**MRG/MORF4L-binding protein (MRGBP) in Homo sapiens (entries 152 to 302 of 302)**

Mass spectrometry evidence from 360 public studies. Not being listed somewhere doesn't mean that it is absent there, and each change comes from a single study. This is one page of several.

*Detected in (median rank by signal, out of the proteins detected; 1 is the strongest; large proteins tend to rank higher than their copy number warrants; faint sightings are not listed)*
• A549 cells (Homo sapiens with Influenza A virus)	rank 4800 of 8800 (2 studies, 4700 to 5000)
• A549-ACE2 cells	rank 4200 of 6300 (1 study)
• PL-21 cells	rank 4000 of 5700 (1 study)
• pluripotent stem cells	rank 4000 of 5600 (1 study)
• A549-ACE2 cells (Homo sapiens with Severe acute respiratory syndrome coronavirus 2)	rank 4200 of 6300 (1 study)
• Huh7 cells (Homo sapiens with MERS coronavirus)	rank 4400 of 6900 (1 study)
• cultured breast cell line	rank 4400 of 6900 (1 study)
• cancer cell lines	rank 4300 of 6600 (1 study)
• A431 cells	rank 4800 of 8000 (2 studies, 4100 to 5400)
• gastric cancer cell lines	rank 4700 of 7500 (1 study)
• LPS141 cells	rank 4400 of 6600 (1 study)
• cardiac organoids	rank 4400 of 6600 (1 study)
• SH-SY5Y cells	rank 4700 of 7500 (7 studies, 2700 to 6400)
• Mono-Mac-6 cells	rank 4200 of 6000 (1 study)
• iPSC-derived midbrain progenitor cells	rank 4400 of 6700 (1 study)
• KM12SM cells	rank 4500 of 6700 (1 study)
• A549 cells	rank 4900 of 8100 (6 studies, 1500 to 5400)
• ovarian tumor	rank 5000 of 8100 (2 studies, 4900 to 5100)
• RC-K8 cells	rank 4900 of 7800 (1 study)
• Ramos cells	rank 4500 of 6600 (1 study)
• H460 cells	rank 4500 of 6500 (1 study)
• fibroblasts	rank 4900 of 7600 (1 study)
• embryonic stem cells	rank 5300 of 8900 (3 studies, 2900 to 5700)
• HFFF-TERT fibroblasts (Homo sapiens with Vaccinia virus)	rank 4800 of 7200 (1 study)
• RKO cells	rank 4800 of 7300 (3 studies, 4800 to 4900)
• Huh7 cells (Homo sapiens with Severe acute respiratory syndrome coronavirus 2)	rank 4900 of 7600 (1 study)
• HFFF-TERT fibroblasts	rank 4800 of 7000 (1 study)
• 293T cells (Homo sapiens with Severe acute respiratory syndrome coronavirus 2)	rank 4900 of 7600 (1 study)
• SW620 cells	rank 4700 of 6800 (3 studies, 3900 to 5100)
• AsPC-1 cells	rank 4700 of 6700 (1 study)
• umbilical vein endothelial cells	rank 4700 of 6700 (1 study)
• MD55A3 cells	rank 5000 of 7700 (1 study)
• HaCaT cells	rank 5000 of 7700 (2 studies, 3900 to 6200)
• fibroblasts (Homo sapiens with Human betaherpesvirus 5)	rank 4800 of 6900 (1 study)
• foreskin fibroblasts	rank 5000 of 7200 (1 study)
• iPSC-derived dopaminergic neurons	rank 5600 of 8800 (1 study)
• 293T cells	rank 5200 of 7600 (1 study)
• LS1034 cells	rank 5500 of 7900 (1 study)
• MEL202 R625G-DEG cells	rank 5500 of 7900 (1 study)
• cultured cancer cells	rank 5600 of 8300 (1 study)
• SK-MEL-28 cells	rank 6600 of 11000 (1 study)
• lung	rank 6000 of 8800 (1 study)
• D283 Med cells	rank 6200 of 9600 (1 study)
• NCI-H929 cells	rank 5900 of 8500 (1 study)
• LS180 cells	rank 7300 of 11000 (1 study)

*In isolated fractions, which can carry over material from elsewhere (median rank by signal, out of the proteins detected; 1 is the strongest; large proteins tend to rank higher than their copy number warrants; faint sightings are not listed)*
• HEK293F cells, nucleus	rank 1500 of 5100 (1 study)

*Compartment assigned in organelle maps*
• nucleus	U2OS cells, NCI-H1568 cells, NCI-H1975 cells, NCI-H2009 cells, NCI-H727 cells, iNeurons
• nucleosol	HCC827 cells, NCI-H322 cells

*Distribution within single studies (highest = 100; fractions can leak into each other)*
• haematopoietic and lymphoid cancer cell lines 100, autonomic ganglia cancer cell lines 83, esophagus cancer cell lines 80, large intestine cancer cell lines 70, down to thyroid cancer cells 42
• MCF7 cells 100, HCC1569 cells 89, BT-549 cells 69, LCC2 cells 67, down to HCC1187 cells 51
• MCF7 cells 100, MDA-MB-157 cells 64, BT-20 cells 61, SUM149PT cells 61, down to HCC1419 cells 41
• embryoid bodies 100, induced pluripotent stem cells 85, foreskin fibroblasts 51
• HT-29 cells 100, induced pluripotent stem cells 32, RKO cells 31
• HuH-1 cells 100, PH5CH hepatocytes 85, HLF cells 71, HLE cells 67, down to SNU-182 cells 32
• MCF7 cells 100, Jurkat cells 67, BLM cells 52, NCI-H2030 cells 49, down to A431 cells 33
• HuH-1 cells 100, PH5CH-LTm cells 86, PH5CH cells 84, PH5CM-LTb1 cells 78, down to SNU-182 cells 32
• fractions of neural stem cells: nucleus 100, whole 15, cytosol 8

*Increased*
• adrenal gland tissue from children; adrenocortical tumour vs normal adrenal tissue: 1.5x (n=32)
• human fibroblast cells; Sendai virus (4 h) vs uninfected: 1.3x (n=2)
• human HEK293 Flp-In T-REx cells; ATP5MG-tFT expression vs no fusion protein: quantified only in ATP5MG-tFT (n=4)
• human HFF-1 foreskin fibroblasts; HCMV infection (48 h) vs mock, in wild-type cells: 2x (n=4)
• human induced pluripotent stem cells 201B7 vs human dermal fibroblasts HDF1388 in culture; iPSC 201B7 vs parental dermal fibroblasts: 2.2x (n=3)
• iPSC-derived neurons expressing FUS-eGFP; 10 nM obatoclax (24 h) vs DMSO, in P525L mutant FUS-eGFP neurons: 5.7x
• human Ff-I01 iPSCs differentiated into hepatocyte-like cells in 2D culture; day 7 of differentiation vs day 0 iPSCs: 1.8x (n=3)
• human Ff-I01 iPSCs differentiated into hepatocyte-like cells in 2D culture; day 9 of differentiation vs day 0 iPSCs: 1.9x (n=3)
• human Ff-I01 iPSCs differentiated into hepatocyte-like cells in 2D culture; day 11 of differentiation vs day 0 iPSCs: 1.4x (n=3)
• human K029A melanoma cells; chronic BRAF-inhibitor resistant vs parental, both DMSO-treated: 1.6x (n=3)
• human LM3 hepatocellular carcinoma cells; MALAT1 knockdown vs negative control: quantified only in MALAT1 knockdown (n=3)
• human PaTu-8902 pancreatic cancer cells; 500 nM brequinar (7 days) vs DMSO: 1.3x (n=3)
• human PaTu-8902 pancreatic cancer cells; 5 uM brequinar (7 days) vs DMSO: 1.6x (n=3)
• human PaTu-8988T pancreatic cancer cells; 5 uM brequinar (24 h) vs DMSO: 1.5x (n=3)
• human PSN1 pancreatic cancer cells; JNJ-64619178 plus indisulam (96 h) vs DMSO: 1.6x (n=8)
• in vitro differentiated human SGBS adipocytes; 10 µM TBBPS vs DMSO (4 days): 2.1x (n=4)
• in vitro differentiated human SGBS adipocytes; 10 µM TBBPS vs DMSO (8 days): 1.8x (n=4)
• human U-2 OS osteosarcoma cells; 32 °C vs 37 °C in non-silencing control cells: 1.6x (n=4)
• tissue-engineered human veins; reconditioning with whole blood vs decellularized: 1.6x (n=15)

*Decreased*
• migrasomes purified from human 786-O renal carcinoma cells; ITM2B knockdown vs control: 1.5x (n=3)
• human ASC/TERT1 adipose-derived mesenchymal stem cells carrying an empty vector; osteogenic induction for 14 days vs growth medium (day 0), mock control cells: 2.5x (n=3)
• human ASC/TERT1 adipose-derived mesenchymal stem cells carrying a control shRNA vector; osteogenic induction for 14 days vs growth medium (day 0), control shRNA cells: 2.2x (n=3)
• primary B cells isolated from human peripheral blood and cultured; EBV infection (4 days) vs uninfected: 1.6x (n=3)
• primary B cells isolated from human peripheral blood and cultured; EBV infection (7 days) vs uninfected: 1.7x (n=3)
• primary B cells isolated from human peripheral blood and cultured; EBV infection (14 days) vs uninfected: 1.6x (n=3)
• primary B cells isolated from human peripheral blood and cultured; EBV infection (28 days) vs uninfected: 1.6x (n=3)
• differentiated epithelial cells of human colon organoids grown in vitro vs stem cells of human colon organoids grown in vitro; differentiated cells vs stem cells: 1.8x (n=3)
• 10-week cortical organoids differentiated from human induced pluripotent stem cells vs human induced pluripotent stem cells (UCLiOO017-A-1 line); cortical organoids (IDMA medium) vs undifferentiated iPSCs: quantified only in iPSC (n=3)
• cultured human cells; Toxoplasma gondii infection vs uninfected: 1.6x (n=6)
• patient-derived GNS166 glioma stem cells cultured as adherent neural stem cell cultures; 5 µM FRB44 vs untreated: 1.5x (n=4)
• human HCCLM3 hepatocellular carcinoma cells; TGFB1 (10 ng/mL, 48 h) vs untreated: 1.6x (n=3)
• human HEK293T cells; MG132 vs DMSO in complete medium: 1.7x (n=4)
• human HEK293T cells; MG132 vs DMSO in cysteine-free medium: 1.9x (n=4)
• NP-40-soluble fraction of human IMR90 lung fibroblasts; replicative senescent vs proliferative, both ATP-supplemented: 1.5x (n=4)
• human iPSC-derived cells carrying doxycycline-inducible NGN2, cultured feeder-free; day 7 of neuronal induction vs undifferentiated iPSCs: 1.8x (n=3)
• human iPSC-derived cells carrying doxycycline-inducible NGN2, cultured feeder-free; day 14 of neuronal induction vs undifferentiated iPSCs: 1.9x (n=3)
• human iPSC-derived cardiomyocytes; day 60 vs day 5 of maturation, cTnC D65A mutant: 2.4x (n=3)
• human iPSC-derived endothelial cells vs human induced pluripotent stem cells; iPSC-derived endothelial cells (day 21) vs undifferentiated iPSCs: 1.8x (n=3)
• human induced pluripotent stem cells differentiated into keratinocytes in culture; day 17 of differentiation vs day 0: 2.1x (n=5)
• human KOLF2.1J iPSCs differentiated into neurons in culture; day 10 of neuronal differentiation vs undifferentiated iPSCs: 1.5x (n=5)
• human KOLF2.1J iPSCs differentiated into neurons in culture; day 14 of neuronal differentiation vs undifferentiated iPSCs: 1.7x (n=5)
• human KOLF2.1J iPSCs differentiated into neurons in culture; day 21 of neuronal differentiation vs undifferentiated iPSCs: 1.6x (n=5)
• human KOLF2.1J iPSCs differentiated into neurons in culture; day 28 of neuronal differentiation vs undifferentiated iPSCs: 1.7x (n=5)
• human Ff-I01 iPSCs differentiated into hepatocyte-like cells in 2D culture; day 21 of differentiation vs day 0 iPSCs: 2.1x (n=3)
• human jejunal enteroids derived from adult stem cells; apical-out suspension culture vs Matrigel culture, both in differentiation medium for 6 days: 2.4x (n=4)
• human LNCaP cells grown in charcoal-stripped serum medium; 10 nM R1881 vs ethanol vehicle: 1.9x (n=3)
• human MDA-MB-231 breast cancer cells; palbociclib (7 days) vs DMSO, in serum-containing medium: 2.1x (n=2)
• human MDA-MB-231 breast cancer cells; palbociclib (7 days) vs DMSO, serum-free medium for the last 24 h: 2.3x (n=3)
• pancreatic cells differentiated in vitro from human embryonic stem cell line HUES8; day 59 duct-like organoids vs day 13 pancreatic progenitors: 1.5x (n=3)
• human PC3 prostate cancer cells vs human RWPE-1 benign prostate epithelial cells; PC3 prostate cancer cells vs benign RWPE-1 cells, both in MEM: 1.5x (n=3)
• human RC-K8 lymphoma cell clones; ZNF217 knockout vs wild type: 1.4x (n=4)
• human SH-SY5Y neuroblastoma cells; FT671 vs DMSO, undifferentiated: 1.6x (n=3)
• formalin-fixed paraffin-embedded testis biopsies from men with azoospermia; Sertoli cell only syndrome vs obstructive azoospermia with normal spermatogenesis: 3.5x (n=9)
• culture supernatant of human THP-1 cells; TNF plus cycloheximide (24 h) vs before treatment: quantified only in 0 h (n=4)

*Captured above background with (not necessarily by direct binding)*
• anti-HA pull-downs from human HEK293 cells; P44L HA-N-MYC pull-down vs control pull-down: quantified only in P44L N-MYC (n=2)
• APEX proximity-labelling streptavidin pull-downs from human HEK293 cells expressing mu-opioid receptor; EYA4-APEX vs cytosolic APEX: 9.8x (n=3)
• native mononucleosome chromatin immunoprecipitates from human HEK293T cells; VPS72 antibody IP vs GFP antibody IP: quantified only in VPS72 IP (n=2)
• anti-FLAG pull-downs from human U2OS cells overexpressing N-terminally FLAG-tagged constructs; FLAG-MRG15 wild type pull-down vs empty vector, 1 h after UV: quantified only in WT UV (n=2)

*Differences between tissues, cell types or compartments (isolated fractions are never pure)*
• Homo sapiens CD4+ T cells; nucleus vs cytosol, resting cells: 7.3x higher (n=3)
• Homo sapiens HEK293F cells; nuclear fraction vs cytoplasmic fraction: 4.3x higher (n=4)
• Homo sapiens; HT-29 cells vs iPSCs: 3.1x higher (n=3)
• Homo sapiens; HUVECs vs iPSCs: 1.8x lower (n=3)
• human neural stem cells; nucleus vs whole cell input: 6.4x higher (n=4)
• human neural stem cells; nucleus vs cytosol: 12x higher (n=4)
• Homo sapiens; islets vs exocrine tissue, non-pregnant: 2.4x higher (n=6)

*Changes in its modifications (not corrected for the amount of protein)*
• K185 acetylation (Q9NV56): human HAP1 cells; HDAC3 knockout with catalytically inactive HDAC3 vs wild type: 1.3x higher (n=3)
• K200 acetylation (Q9NV56): human HAP1 cells; MS-275 (3 µM, 6 h) vs untreated: 1.5x higher (n=3)
• K200 acetylation (Q9NV56): human HAP1 cells; MS-275 (3 µM, 24 h) vs untreated: 2.2x higher (n=3)
• K200 acetylation (Q9NV56): human HAP1 cells; HDAC2 knockout with catalytically inactive HDAC2 vs wild type: 1.9x higher (n=3)
• K200 acetylation (Q9NV56): human HAP1 cells; HDAC3 knockout with catalytically inactive HDAC3 vs wild type: 1.3x higher (n=3)
• K200 acetylation (Q9NV56): human JJN3 multiple myeloma cells; KANSL2 knockout vs wild type: 1.4x lower (n=4)
• S191 phosphorylation (Q9NV56): human A549 cells; HBSS starvation (1 h) vs fed DMEM: 3.3x higher (n=6)
• S191 phosphorylation (Q9NV56): human MIA PaCa-2 cells; 10% serum (10 min) vs untreated: 2.6x lower (n=4)
• S191 phosphorylation (Q9NV56): human OE19 oesophageal adenocarcinoma cells; lapatinib (24 h) vs DMSO: 1.6x higher (n=3)
• S191 phosphorylation (Q9NV56): human pancreatic ductal adenocarcinoma cells; copanlisib plus subasumstat (24 h) vs vehicle control (24 h): 1.5x higher (n=3)
• S191 phosphorylation (Q9NV56): human retinal pigment epithelial cells; USP7 inhibitor (2 h) vs untreated: 1.4x lower (n=3)
• S191 phosphorylation (Q9NV56): human skin-derived mast cells cultured from skin; SCF (8 min) vs untreated: 3.3x lower (n=3)
• S191 phosphorylation (Q9NV56): human skin-derived mast cells cultured from foreskin tissue; SCF (8 min) vs untreated: 3.3x lower (n=3)
• S194 phosphorylation (Q9NV56): human retinal pigment epithelial cells; USP7 inhibitor (2 h) vs untreated: 1.5x lower (n=3)
• S194 phosphorylation (Q9NV56): human retinal pigment epithelial cells; USP7 inhibitor (4 h) vs untreated: 1.7x lower (n=2)
• S195 phosphorylation (Q9NV56): human 5637 bladder cancer cells; hypoxia and glucose deprivation vs normoxia and glucose-replete: 2.1x lower (n=3)
• S195 phosphorylation (Q9NV56): human 59M ovarian cancer cells; CT45 siRNA vs control siRNA, carboplatin: 1.8x lower (n=4)
• S195 phosphorylation (Q9NV56): human BL-2 Burkitt lymphoma cells; 30 min anti-IgM stimulation vs unstimulated, both with DMSO solvent: 2x lower (n=2)
• S195 phosphorylation (Q9NV56): human HCT116 cells; Salmonella infection (30 min) vs uninfected: 2x lower (n=3)
• S195 phosphorylation (Q9NV56): human HCT116 cells; Salmonella infection (2 h) vs uninfected: 1.7x lower (n=3)
• S195 phosphorylation (Q9NV56): human Jurkat T cells; activation for 6 h vs unstimulated: 1.5x lower (n=3)
• S195 phosphorylation (Q9NV56): human Jurkat T cells; activation for 18 h vs unstimulated: 2x lower (n=3)
• S195 phosphorylation (Q9NV56): human retinal pigment epithelial cells; USP7 inhibitor (2 h) vs untreated: 1.4x lower (n=3)
• S195 phosphorylation (Q9NV56): human retinal pigment epithelial cells; okadaic acid vs untreated: 1.3x higher (n=3)
• S195 phosphorylation (Q9NV56): human RPE1 epithelial cells; DYRK1B-SFB overexpression (doxycycline, 36 h) vs DYRK1B control line: 1.7x lower (n=2)
• S195 phosphorylation (Q9NV56): human RPE-1 retinal pigment epithelial cells; DYRK1A(WT)-SFB overexpression vs parental: 3.7x lower (n=4)
• S195 phosphorylation (Q9NV56): human RPE-1 retinal pigment epithelial cells; kinase-dead DYRK1A(K188R)-SFB vs wild-type DYRK1A-SFB overexpression: 3.5x higher (n=4)
• S195 phosphorylation (Q9NV56): human skin-derived mast cells cultured from skin; SCF (8 min) vs untreated: 3.5x lower (n=3)
• S195 phosphorylation (Q9NV56): human T24 bladder cancer cells; hypoxia and glucose deprivation vs normoxia and glucose-replete: 1.9x lower (n=3)